== Cobaltochelatase subunit CobT (ZMO1543) in Zymomonas mobilis ==

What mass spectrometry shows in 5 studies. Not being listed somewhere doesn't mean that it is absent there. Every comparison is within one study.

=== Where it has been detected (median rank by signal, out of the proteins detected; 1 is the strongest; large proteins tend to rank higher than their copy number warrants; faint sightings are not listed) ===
cultured cells [#550 of 1500 (5 studies, 250 to 620)]

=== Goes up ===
cellobiose-adapted growth vs glucose growth — extracellular fraction (culture supernatant) of Zymomonas mobilis ZM4 expressing Caulobacter crescentus glycosyl hydrolase GH3 — 1.7-fold (n=3)
aerobic vs anaerobic growth, rich medium, stationary phase — Zymomonas mobilis ZM4 cells grown in rich medium with glucose — 1.7-fold (n=3)
0.15 M isobutanol vs untreated minimal medium — Zymomonas mobilis ZM4 cultures grown anaerobically — 1.9-fold (n=4)